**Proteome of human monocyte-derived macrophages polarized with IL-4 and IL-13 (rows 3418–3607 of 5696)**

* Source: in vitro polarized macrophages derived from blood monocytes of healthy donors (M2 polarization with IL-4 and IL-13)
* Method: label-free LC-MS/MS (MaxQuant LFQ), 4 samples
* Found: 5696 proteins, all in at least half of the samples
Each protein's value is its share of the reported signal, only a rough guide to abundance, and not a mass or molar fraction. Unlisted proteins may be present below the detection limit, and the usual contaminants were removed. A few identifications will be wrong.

{"rank": 3418, "gene": "NOP9", "protein": "Nucleolar protein 9", "abundance (ppm)": 12, "detected in": "4/4"}
{"rank": 3419, "gene": "TXNIP", "protein": "Thioredoxin-interacting protein", "abundance (ppm)": 12, "detected in": "4/4"}
{"rank": 3420, "gene": "DDX27", "protein": "Probable ATP-dependent RNA helicase DDX27", "abundance (ppm)": 12, "detected in": "4/4"}
{"rank": 3421, "gene": "ZC3H7A", "protein": "Zinc finger CCCH domain-containing protein 7A", "abundance (ppm)": 12, "detected in": "4/4"}
{"rank": 3422, "gene": "PRAG1", "protein": "Inactive tyrosine-protein kinase PRAG1", "abundance (ppm)": 12, "detected in": "4/4"}
{"rank": 3423, "gene": "EXOC6", "protein": "Exocyst complex component 6", "abundance (ppm)": 12, "detected in": "4/4"}
{"rank": 3424, "gene": "SEC11C", "protein": "Signal peptidase complex catalytic subunit SEC11C", "abundance (ppm)": 12, "detected in": "4/4"}
{"rank": 3425, "gene": "RDH13", "protein": "Retinol dehydrogenase 13", "abundance (ppm)": 12, "detected in": "4/4"}
{"rank": 3426, "gene": "TRAPPC9", "protein": "Trafficking protein particle complex subunit 9", "abundance (ppm)": 12, "detected in": "4/4"}
{"rank": 3427, "gene": "RAB7B", "protein": "Ras-related protein Rab-7b", "abundance (ppm)": 12, "detected in": "4/4"}
{"rank": 3428, "gene": "NUP88", "protein": "Nuclear pore complex protein Nup88", "abundance (ppm)": 12, "detected in": "4/4"}
{"rank": 3429, "gene": "ROGDI", "protein": "Protein rogdi homolog", "abundance (ppm)": 12, "detected in": "4/4"}
{"rank": 3430, "gene": "TMBIM6", "protein": "Bax inhibitor 1", "abundance (ppm)": 12, "detected in": "4/4"}
{"rank": 3431, "gene": "NDUFA3", "protein": "NADH dehydrogenase [ubiquinone] 1 alpha subcomplex subunit 3", "abundance (ppm)": 12, "detected in": "4/4"}
{"rank": 3432, "gene": "HMBS", "protein": "Porphobilinogen deaminase", "abundance (ppm)": 12, "detected in": "4/4"}
{"rank": 3433, "gene": "FAR1", "protein": "Fatty acyl-CoA reductase 1", "abundance (ppm)": 12, "detected in": "4/4"}
{"rank": 3434, "gene": "MRPS26", "protein": "Small ribosomal subunit protein mS26", "abundance (ppm)": 12, "detected in": "4/4"}
{"rank": 3435, "gene": "TRIP6", "protein": "Thyroid receptor-interacting protein 6", "abundance (ppm)": 12, "detected in": "4/4"}
{"rank": 3436, "gene": "AAMDC", "protein": "Mth938 domain-containing protein", "abundance (ppm)": 12, "detected in": "4/4"}
{"rank": 3437, "gene": "RETREG3", "protein": "Reticulophagy regulator 3", "abundance (ppm)": 11, "detected in": "3/4"}
{"rank": 3438, "gene": "COG5", "protein": "Conserved oligomeric Golgi complex subunit 5", "abundance (ppm)": 11, "detected in": "4/4"}
{"rank": 3439, "gene": "FXR2", "protein": "RNA-binding protein FXR2", "abundance (ppm)": 11, "detected in": "4/4"}
{"rank": 3440, "gene": "SMCR8", "protein": "Guanine nucleotide exchange protein SMCR8", "abundance (ppm)": 11, "detected in": "4/4"}
{"rank": 3441, "gene": "LLPH", "protein": "Protein LLP homolog", "abundance (ppm)": 11, "detected in": "4/4"}
{"rank": 3442, "gene": "BNIP1", "protein": "Vesicle transport protein SEC20", "abundance (ppm)": 11, "detected in": "4/4"}
{"rank": 3443, "gene": "RUFY3", "protein": "Protein RUFY3", "abundance (ppm)": 11, "detected in": "4/4"}
{"rank": 3444, "gene": "EP300", "protein": "Histone acetyltransferase p300", "abundance (ppm)": 11, "detected in": "4/4"}
{"rank": 3445, "gene": "NUP58", "protein": "Nucleoporin p58/p45", "abundance (ppm)": 11, "detected in": "4/4"}
{"rank": 3446, "gene": "THOC5", "protein": "THO complex subunit 5", "abundance (ppm)": 11, "detected in": "4/4"}
{"rank": 3447, "gene": "ERG28", "protein": "Ergosterol biosynthetic protein 28 homolog", "abundance (ppm)": 11, "detected in": "4/4"}
{"rank": 3448, "gene": "PHKG2", "protein": "Phosphorylase b kinase gamma catalytic chain, liver/testis isoform", "abundance (ppm)": 11, "detected in": "4/4"}
{"rank": 3449, "gene": "ATAD1", "protein": "Outer mitochondrial transmembrane helix translocase", "abundance (ppm)": 11, "detected in": "4/4"}
{"rank": 3450, "gene": "ADO", "protein": "2-aminoethanethiol dioxygenase", "abundance (ppm)": 11, "detected in": "4/4"}
{"rank": 3451, "gene": "COPS8", "protein": "COP9 signalosome complex subunit 8", "abundance (ppm)": 11, "detected in": "4/4"}
{"rank": 3452, "gene": "STAG1", "protein": "Cohesin subunit SA-1", "abundance (ppm)": 11, "detected in": "4/4"}
{"rank": 3453, "gene": "DHTKD1", "protein": "2-oxoadipate dehydrogenase complex component E1", "abundance (ppm)": 11, "detected in": "4/4"}
{"rank": 3454, "gene": "PTGR2", "protein": "Prostaglandin reductase 2", "abundance (ppm)": 11, "detected in": "4/4"}
{"rank": 3455, "gene": "DPF2", "protein": "Zinc finger protein ubi-d4", "abundance (ppm)": 11, "detected in": "4/4"}
{"rank": 3456, "gene": "CD46", "protein": "Membrane cofactor protein", "abundance (ppm)": 11, "detected in": "4/4"}
{"rank": 3457, "gene": "MIF4GD", "protein": "MIF4G domain-containing protein", "abundance (ppm)": 11, "detected in": "4/4"}
{"rank": 3458, "gene": "MRPS5", "protein": "Small ribosomal subunit protein uS5m", "abundance (ppm)": 11, "detected in": "4/4"}
{"rank": 3459, "gene": "ZC3H4", "protein": "Zinc finger CCCH domain-containing protein 4", "abundance (ppm)": 11, "detected in": "4/4"}
{"rank": 3460, "gene": "UBE2Q1", "protein": "Ubiquitin-conjugating enzyme E2 Q1", "abundance (ppm)": 11, "detected in": "4/4"}
{"rank": 3461, "gene": "OTUD4", "protein": "OTU domain-containing protein 4", "abundance (ppm)": 11, "detected in": "4/4"}
{"rank": 3462, "gene": "PSME3IP1", "protein": "PSME3-interacting protein", "abundance (ppm)": 11, "detected in": "4/4"}
{"rank": 3463, "gene": "CD99L2", "protein": "CD99 antigen-like protein 2", "abundance (ppm)": 11, "detected in": "4/4"}
{"rank": 3464, "gene": "POGZ", "protein": "Pogo transposable element with ZNF domain", "abundance (ppm)": 11, "detected in": "4/4"}
{"rank": 3465, "gene": "COX20", "protein": "Cytochrome c oxidase assembly protein COX20, mitochondrial", "abundance (ppm)": 11, "detected in": "4/4"}
{"rank": 3466, "gene": "ALOX5", "protein": "Polyunsaturated fatty acid 5-lipoxygenase", "abundance (ppm)": 11, "detected in": "4/4"}
{"rank": 3467, "gene": "GNL3", "protein": "Guanine nucleotide-binding protein-like 3", "abundance (ppm)": 11, "detected in": "4/4"}
{"rank": 3468, "gene": "CDC73", "protein": "Parafibromin", "abundance (ppm)": 11, "detected in": "4/4"}
{"rank": 3469, "gene": "FNDC3A", "protein": "Fibronectin type-III domain-containing protein 3A", "abundance (ppm)": 11, "detected in": "4/4"}
{"rank": 3470, "gene": "MOB3A", "protein": "MOB kinase activator 3A", "abundance (ppm)": 11, "detected in": "4/4"}
{"rank": 3471, "gene": "SPINT1", "protein": "Kunitz-type protease inhibitor 1", "abundance (ppm)": 11, "detected in": "4/4"}
{"rank": 3472, "gene": "MRPL28", "protein": "Large ribosomal subunit protein bL28m", "abundance (ppm)": 11, "detected in": "4/4"}
{"rank": 3473, "gene": "EBNA1BP2", "protein": "Probable rRNA-processing protein EBP2", "abundance (ppm)": 11, "detected in": "4/4"}
{"rank": 3474, "gene": "TARS2", "protein": "Threonine--tRNA ligase, mitochondrial", "abundance (ppm)": 11, "detected in": "4/4"}
{"rank": 3475, "gene": "RAB3IL1", "protein": "Guanine nucleotide exchange factor for Rab-3A", "abundance (ppm)": 11, "detected in": "4/4"}
{"rank": 3476, "gene": "SDHC", "protein": "Succinate dehydrogenase cytochrome b560 subunit, mitochondrial", "abundance (ppm)": 11, "detected in": "4/4"}
{"rank": 3477, "gene": "NT5C3A", "protein": "Cytosolic 5'-nucleotidase 3A", "abundance (ppm)": 11, "detected in": "4/4"}
{"rank": 3478, "gene": "UBL3", "protein": "Ubiquitin-like protein 3", "abundance (ppm)": 11, "detected in": "4/4"}
{"rank": 3479, "gene": "RILPL2", "protein": "RILP-like protein 2", "abundance (ppm)": 11, "detected in": "4/4"}
{"rank": 3480, "gene": "ANO10", "protein": "Anoctamin-10", "abundance (ppm)": 11, "detected in": "4/4"}
{"rank": 3481, "gene": "MRPL3", "protein": "Large ribosomal subunit protein uL3m", "abundance (ppm)": 11, "detected in": "4/4"}
{"rank": 3482, "gene": "ARR3", "protein": "Arrestin-C", "abundance (ppm)": 11, "detected in": "4/4"}
{"rank": 3483, "gene": "PRP4K", "protein": "Serine/threonine-protein kinase PRP4 homolog", "abundance (ppm)": 11, "detected in": "4/4"}
{"rank": 3484, "gene": "AP1S1", "protein": "AP-1 complex subunit sigma-1A", "abundance (ppm)": 11, "detected in": "4/4"}
{"rank": 3485, "gene": "PIKFYVE", "protein": "1-phosphatidylinositol 3-phosphate 5-kinase", "abundance (ppm)": 11, "detected in": "4/4"}
{"rank": 3486, "gene": "SPRYD7", "protein": "SPRY domain-containing protein 7", "abundance (ppm)": 11, "detected in": "4/4"}
{"rank": 3487, "gene": "CD70", "protein": "CD70 antigen", "abundance (ppm)": 11, "detected in": "4/4"}
{"rank": 3488, "gene": "CKB", "protein": "Creatine kinase B-type", "abundance (ppm)": 11, "detected in": "4/4"}
{"rank": 3489, "gene": "BLOC1S3", "protein": "Biogenesis of lysosome-related organelles complex 1 subunit 3", "abundance (ppm)": 11, "detected in": "4/4"}
{"rank": 3490, "gene": "RAB22A", "protein": "Ras-related protein Rab-22A", "abundance (ppm)": 11, "detected in": "4/4"}
{"rank": 3491, "gene": "ATP11A", "protein": "Phospholipid-transporting ATPase IH", "abundance (ppm)": 11, "detected in": "4/4"}
{"rank": 3492, "gene": "UBE2V2", "protein": "Ubiquitin-conjugating enzyme E2 variant 2", "abundance (ppm)": 11, "detected in": "4/4"}
{"rank": 3493, "gene": "FRG1", "protein": "Protein FRG1", "abundance (ppm)": 11, "detected in": "4/4"}
{"rank": 3494, "gene": "CPNE8", "protein": "Copine-8", "abundance (ppm)": 11, "detected in": "4/4"}
{"rank": 3495, "gene": "NEK6", "protein": "Serine/threonine-protein kinase Nek6", "abundance (ppm)": 11, "detected in": "4/4"}
{"rank": 3496, "gene": "C8orf82", "protein": "UPF0598 protein C8orf82", "abundance (ppm)": 11, "detected in": "4/4"}
{"rank": 3497, "gene": "LEMD3", "protein": "Inner nuclear membrane protein Man1", "abundance (ppm)": 11, "detected in": "4/4"}
{"rank": 3498, "gene": "BDH2", "protein": "Dehydrogenase/reductase SDR family member 6", "abundance (ppm)": 11, "detected in": "4/4"}
{"rank": 3499, "gene": "IFT27", "protein": "Intraflagellar transport protein 27 homolog", "abundance (ppm)": 11, "detected in": "4/4"}
{"rank": 3500, "gene": "LARS2", "protein": "Leucine--tRNA ligase, mitochondrial", "abundance (ppm)": 11, "detected in": "4/4"}
{"rank": 3501, "gene": "CHAMP1", "protein": "Chromosome alignment-maintaining phosphoprotein 1", "abundance (ppm)": 11, "detected in": "4/4"}
{"rank": 3502, "gene": "TFCP2", "protein": "Alpha-globin transcription factor CP2", "abundance (ppm)": 11, "detected in": "4/4"}
{"rank": 3503, "gene": "HYPK", "protein": "Huntingtin-interacting protein K", "abundance (ppm)": 11, "detected in": "4/4"}
{"rank": 3504, "gene": "STX10", "protein": "Syntaxin-10", "abundance (ppm)": 11, "detected in": "4/4"}
{"rank": 3505, "gene": "CACUL1", "protein": "CDK2-associated and cullin domain-containing protein 1", "abundance (ppm)": 11, "detected in": "4/4"}
{"rank": 3506, "gene": "GIPC1", "protein": "PDZ domain-containing protein GIPC1", "abundance (ppm)": 11, "detected in": "4/4"}
{"rank": 3507, "gene": "TAOK1", "protein": "Serine/threonine-protein kinase TAO1", "abundance (ppm)": 11, "detected in": "4/4"}
{"rank": 3508, "gene": "APOOL", "protein": "MICOS complex subunit MIC27", "abundance (ppm)": 11, "detected in": "4/4"}
{"rank": 3509, "gene": "MFSD10", "protein": "Major facilitator superfamily domain-containing protein 10", "abundance (ppm)": 11, "detected in": "4/4"}
{"rank": 3510, "gene": "H0YC42", "protein": "Tumor protein D52", "abundance (ppm)": 11, "detected in": "4/4"}
{"rank": 3511, "gene": "SLC67A1", "protein": "Solute carrier family 67 member A1", "abundance (ppm)": 11, "detected in": "4/4"}
{"rank": 3512, "gene": "DCTN5", "protein": "Dynactin subunit 5", "abundance (ppm)": 11, "detected in": "4/4"}
{"rank": 3513, "gene": "TBC1D24", "protein": "TBC1 domain family member 24", "abundance (ppm)": 11, "detected in": "4/4"}
{"rank": 3514, "gene": "LDAH", "protein": "Lipid droplet-associated hydrolase", "abundance (ppm)": 11, "detected in": "4/4"}
{"rank": 3515, "gene": "PHF6", "protein": "PHD finger protein 6", "abundance (ppm)": 11, "detected in": "4/4"}
{"rank": 3516, "gene": "WDR6", "protein": "tRNA (34-2'-O)-methyltransferase regulator WDR6", "abundance (ppm)": 11, "detected in": "4/4"}
{"rank": 3517, "gene": "CLNS1A", "protein": "Methylosome subunit pICln", "abundance (ppm)": 11, "detected in": "4/4"}
{"rank": 3518, "gene": "MAX", "protein": "Protein max", "abundance (ppm)": 11, "detected in": "4/4"}
{"rank": 3519, "gene": "DHX30", "protein": "ATP-dependent RNA helicase DHX30", "abundance (ppm)": 11, "detected in": "4/4"}
{"rank": 3520, "gene": "MRPS18B", "protein": "Small ribosomal subunit protein mS40", "abundance (ppm)": 11, "detected in": "4/4"}
{"rank": 3521, "gene": "NUP188", "protein": "Nucleoporin NUP188", "abundance (ppm)": 11, "detected in": "4/4"}
{"rank": 3522, "gene": "RMC1", "protein": "Regulator of MON1-CCZ1 complex", "abundance (ppm)": 11, "detected in": "4/4"}
{"rank": 3523, "gene": "CCDC12", "protein": "Coiled-coil domain-containing protein 12", "abundance (ppm)": 10, "detected in": "4/4"}
{"rank": 3524, "gene": "CARHSP1", "protein": "Calcium-regulated heat-stable protein 1", "abundance (ppm)": 10, "detected in": "4/4"}
{"rank": 3525, "gene": "SCRIB", "protein": "Protein scribble homolog", "abundance (ppm)": 10, "detected in": "4/4"}
{"rank": 3526, "gene": "FRMD8", "protein": "FERM domain-containing protein 8", "abundance (ppm)": 10, "detected in": "4/4"}
{"rank": 3527, "gene": "RBX1", "protein": "E3 ubiquitin-protein ligase RBX1", "abundance (ppm)": 10, "detected in": "4/4"}
{"rank": 3528, "gene": "GATAD2A", "protein": "Transcriptional repressor p66-alpha", "abundance (ppm)": 10, "detected in": "4/4"}
{"rank": 3529, "gene": "RNASEH2C", "protein": "Ribonuclease H2 subunit C", "abundance (ppm)": 10, "detected in": "4/4"}
{"rank": 3530, "gene": "CTR9", "protein": "RNA polymerase-associated protein CTR9 homolog", "abundance (ppm)": 10, "detected in": "4/4"}
{"rank": 3531, "gene": "STK38L", "protein": "Serine/threonine-protein kinase 38-like", "abundance (ppm)": 10, "detected in": "4/4"}
{"rank": 3532, "gene": "PAF1", "protein": "RNA polymerase II-associated factor 1 homolog", "abundance (ppm)": 10, "detected in": "4/4"}
{"rank": 3533, "gene": "GOLGA1", "protein": "Golgin subfamily A member 1", "abundance (ppm)": 10, "detected in": "4/4"}
{"rank": 3534, "gene": "CMTR1", "protein": "Cap-specific mRNA (nucleoside-2'-O-)-methyltransferase 1", "abundance (ppm)": 10, "detected in": "4/4"}
{"rank": 3535, "gene": "CTCF", "protein": "Transcriptional repressor CTCF", "abundance (ppm)": 10, "detected in": "4/4"}
{"rank": 3536, "gene": "HEXIM1", "protein": "Protein HEXIM1", "abundance (ppm)": 10, "detected in": "4/4"}
{"rank": 3537, "gene": "MACROH2A2", "protein": "Core histone macro-H2A.2", "abundance (ppm)": 10, "detected in": "4/4"}
{"rank": 3538, "gene": "TMEM11", "protein": "Transmembrane protein 11, mitochondrial", "abundance (ppm)": 10, "detected in": "4/4"}
{"rank": 3539, "gene": "RIPK3", "protein": "Receptor-interacting serine/threonine-protein kinase 3", "abundance (ppm)": 10, "detected in": "4/4"}
{"rank": 3540, "gene": "TREM2", "protein": "Triggering receptor expressed on myeloid cells 2", "abundance (ppm)": 10, "detected in": "4/4"}
{"rank": 3541, "gene": "UBE2A", "protein": "Ubiquitin-conjugating enzyme E2 A", "abundance (ppm)": 10, "detected in": "4/4"}
{"rank": 3542, "gene": "GNPAT", "protein": "Dihydroxyacetone phosphate acyltransferase", "abundance (ppm)": 10, "detected in": "4/4"}
{"rank": 3543, "gene": "MECP2", "protein": "Methyl-CpG-binding protein 2", "abundance (ppm)": 10, "detected in": "4/4"}
{"rank": 3544, "gene": "WAPL", "protein": "Wings apart-like protein homolog", "abundance (ppm)": 10, "detected in": "4/4"}
{"rank": 3545, "gene": "RHOF", "protein": "Rho-related GTP-binding protein RhoF", "abundance (ppm)": 10, "detected in": "4/4"}
{"rank": 3546, "gene": "SRSF4", "protein": "Serine/arginine-rich splicing factor 4", "abundance (ppm)": 10, "detected in": "4/4"}
{"rank": 3547, "gene": "COQ6", "protein": "Ubiquinone biosynthesis monooxygenase COQ6, mitochondrial", "abundance (ppm)": 10, "detected in": "4/4"}
{"rank": 3548, "gene": "PIGQ", "protein": "Phosphatidylinositol glycan anchor biosynthesis class Q", "abundance (ppm)": 10, "detected in": "4/4"}
{"rank": 3549, "gene": "IER3IP1", "protein": "Immediate early response 3-interacting protein 1", "abundance (ppm)": 10, "detected in": "4/4"}
{"rank": 3550, "gene": "BORCS6", "protein": "BLOC-1-related complex subunit 6", "abundance (ppm)": 10, "detected in": "4/4"}
{"rank": 3551, "gene": "MAOB", "protein": "Amine oxidase [flavin-containing] B", "abundance (ppm)": 10, "detected in": "4/4"}
{"rank": 3552, "gene": "ZBTB8OS", "protein": "Protein archease", "abundance (ppm)": 10, "detected in": "4/4"}
{"rank": 3553, "gene": "RRS1", "protein": "Ribosome biogenesis regulatory protein homolog", "abundance (ppm)": 10, "detected in": "4/4"}
{"rank": 3554, "gene": "IWS1", "protein": "Protein IWS1 homolog", "abundance (ppm)": 10, "detected in": "4/4"}
{"rank": 3555, "gene": "RNF170", "protein": "E3 ubiquitin-protein ligase RNF170", "abundance (ppm)": 10, "detected in": "4/4"}
{"rank": 3556, "gene": "HSPA14", "protein": "Heat shock 70 kDa protein 14", "abundance (ppm)": 10, "detected in": "4/4"}
{"rank": 3557, "gene": "HMGN4", "protein": "High mobility group nucleosome-binding domain-containing protein 4", "abundance (ppm)": 10, "detected in": "4/4"}
{"rank": 3558, "gene": "SGPP1", "protein": "Sphingosine-1-phosphate phosphatase 1", "abundance (ppm)": 10, "detected in": "4/4"}
{"rank": 3559, "gene": "UBE2H", "protein": "Ubiquitin-conjugating enzyme E2 H", "abundance (ppm)": 10, "detected in": "4/4"}
{"rank": 3560, "gene": "THOC7", "protein": "THO complex subunit 7", "abundance (ppm)": 9.9, "detected in": "4/4"}
{"rank": 3561, "gene": "LRRC8C", "protein": "Volume-regulated anion channel subunit LRRC8C", "abundance (ppm)": 9.9, "detected in": "4/4"}
{"rank": 3562, "gene": "ATP9B", "protein": "Probable phospholipid-transporting ATPase IIB", "abundance (ppm)": 9.9, "detected in": "4/4"}
{"rank": 3563, "gene": "ARGLU1", "protein": "Arginine and glutamate-rich protein 1", "abundance (ppm)": 9.9, "detected in": "4/4"}
{"rank": 3564, "gene": "H1-3", "protein": "Histone H1.3", "abundance (ppm)": 9.9, "detected in": "4/4"}
{"rank": 3565, "gene": "RNF31", "protein": "E3 ubiquitin-protein ligase RNF31", "abundance (ppm)": 9.9, "detected in": "4/4"}
{"rank": 3566, "gene": "COG1", "protein": "Conserved oligomeric Golgi complex subunit 1", "abundance (ppm)": 9.9, "detected in": "4/4"}
{"rank": 3567, "gene": "C2CD5", "protein": "C2 domain-containing protein 5", "abundance (ppm)": 9.9, "detected in": "4/4"}
{"rank": 3568, "gene": "TRMT1L", "protein": "tRNA (guanine(27)-N(2))-dimethyltransferase", "abundance (ppm)": 9.9, "detected in": "4/4"}
{"rank": 3569, "gene": "BRIX1", "protein": "Ribosome biogenesis protein BRX1 homolog", "abundance (ppm)": 9.9, "detected in": "4/4"}
{"rank": 3570, "gene": "PADI2", "protein": "Protein-arginine deiminase type-2", "abundance (ppm)": 9.8, "detected in": "4/4"}
{"rank": 3571, "gene": "MMAA", "protein": "Methylmalonic aciduria type A protein, mitochondrial", "abundance (ppm)": 9.8, "detected in": "4/4"}
{"rank": 3572, "gene": "GIMAP8", "protein": "GTPase IMAP family member 8", "abundance (ppm)": 9.8, "detected in": "4/4"}
{"rank": 3573, "gene": "CMTM6", "protein": "CKLF-like MARVEL transmembrane domain-containing protein 6", "abundance (ppm)": 9.8, "detected in": "4/4"}
{"rank": 3574, "gene": "CEBPZ", "protein": "CCAAT/enhancer-binding protein zeta", "abundance (ppm)": 9.8, "detected in": "4/4"}
{"rank": 3575, "gene": "WTAP", "protein": "Pre-mRNA-splicing regulator WTAP", "abundance (ppm)": 9.8, "detected in": "4/4"}
{"rank": 3576, "gene": "TATDN1", "protein": "Deoxyribonuclease TATDN1", "abundance (ppm)": 9.8, "detected in": "4/4"}
{"rank": 3577, "gene": "PPP3CB", "protein": "Serine/threonine-protein phosphatase 2B catalytic subunit beta isoform", "abundance (ppm)": 9.8, "detected in": "4/4"}
{"rank": 3578, "gene": "MTIF2", "protein": "Translation initiation factor IF-2, mitochondrial", "abundance (ppm)": 9.8, "detected in": "4/4"}
{"rank": 3579, "gene": "MARCHF5", "protein": "E3 ubiquitin-protein ligase MARCHF5", "abundance (ppm)": 9.8, "detected in": "4/4"}
{"rank": 3580, "gene": "DTNBP1", "protein": "Dysbindin", "abundance (ppm)": 9.7, "detected in": "4/4"}
{"rank": 3581, "gene": "FNTB", "protein": "Protein farnesyltransferase subunit beta", "abundance (ppm)": 9.7, "detected in": "4/4"}
{"rank": 3582, "gene": "VAV2", "protein": "Guanine nucleotide exchange factor VAV2", "abundance (ppm)": 9.7, "detected in": "4/4"}
{"rank": 3583, "gene": "MRPS35", "protein": "Small ribosomal subunit protein mS35", "abundance (ppm)": 9.7, "detected in": "4/4"}
{"rank": 3584, "gene": "PTPRO", "protein": "Receptor-type tyrosine-protein phosphatase O", "abundance (ppm)": 9.7, "detected in": "4/4"}
{"rank": 3585, "gene": "MICOS10", "protein": "MICOS complex subunit MIC10", "abundance (ppm)": 9.7, "detected in": "4/4"}
{"rank": 3586, "gene": "UTP18", "protein": "U3 small nucleolar RNA-associated protein 18 homolog", "abundance (ppm)": 9.7, "detected in": "4/4"}
{"rank": 3587, "gene": "GPRIN3", "protein": "G protein-regulated inducer of neurite outgrowth 3", "abundance (ppm)": 9.7, "detected in": "4/4"}
{"rank": 3588, "gene": "SCAF4", "protein": "SR-related and CTD-associated factor 4", "abundance (ppm)": 9.7, "detected in": "4/4"}
{"rank": 3589, "gene": "PTPN18", "protein": "Tyrosine-protein phosphatase non-receptor type 18", "abundance (ppm)": 9.7, "detected in": "4/4"}
{"rank": 3590, "gene": "PTTG1IP", "protein": "Pituitary tumor-transforming gene 1 protein-interacting protein", "abundance (ppm)": 9.7, "detected in": "4/4"}
{"rank": 3591, "gene": "METTL13", "protein": "eEF1A lysine and N-terminal methyltransferase", "abundance (ppm)": 9.7, "detected in": "4/4"}
{"rank": 3592, "gene": "PNKP", "protein": "Bifunctional polynucleotide phosphatase/kinase", "abundance (ppm)": 9.7, "detected in": "4/4"}
{"rank": 3593, "gene": "BUD31", "protein": "Protein BUD31 homolog", "abundance (ppm)": 9.7, "detected in": "4/4"}
{"rank": 3594, "gene": "SGK3", "protein": "Serine/threonine-protein kinase Sgk3", "abundance (ppm)": 9.7, "detected in": "4/4"}
{"rank": 3595, "gene": "HDDC2", "protein": "5'-deoxynucleotidase HDDC2", "abundance (ppm)": 9.7, "detected in": "4/4"}
{"rank": 3596, "gene": "ENO3", "protein": "Beta-enolase", "abundance (ppm)": 9.7, "detected in": "4/4"}
{"rank": 3597, "gene": "PSMG1", "protein": "Proteasome assembly chaperone 1", "abundance (ppm)": 9.7, "detected in": "4/4"}
{"rank": 3598, "gene": "FIP1L1", "protein": "Pre-mRNA 3'-end-processing factor FIP1", "abundance (ppm)": 9.7, "detected in": "4/4"}
{"rank": 3599, "gene": "WDFY3", "protein": "WD repeat and FYVE domain-containing protein 3", "abundance (ppm)": 9.6, "detected in": "4/4"}
{"rank": 3600, "gene": "NUDT2", "protein": "Bis(5'-nucleosyl)-tetraphosphatase [asymmetrical]", "abundance (ppm)": 9.6, "detected in": "4/4"}
{"rank": 3601, "gene": "SLC39A11", "protein": "Zinc transporter ZIP11", "abundance (ppm)": 9.6, "detected in": "4/4"}
{"rank": 3602, "gene": "CSGALNACT2", "protein": "Chondroitin sulfate N-acetylgalactosaminyltransferase 2", "abundance (ppm)": 9.6, "detected in": "4/4"}
{"rank": 3603, "gene": "TBC1D1", "protein": "TBC1 domain family member 1", "abundance (ppm)": 9.6, "detected in": "4/4"}
{"rank": 3604, "gene": "GNL1", "protein": "Guanine nucleotide-binding protein-like 1", "abundance (ppm)": 9.6, "detected in": "4/4"}
{"rank": 3605, "gene": "CHIT1", "protein": "Chitotriosidase-1", "abundance (ppm)": 9.6, "detected in": "3/4"}
{"rank": 3606, "gene": "RBMXL1", "protein": "RNA binding motif protein, X-linked-like-1", "abundance (ppm)": 9.6, "detected in": "4/4"}
{"rank": 3607, "gene": "MICOS13", "protein": "MICOS complex subunit MIC13", "abundance (ppm)": 9.6, "detected in": "4/4"}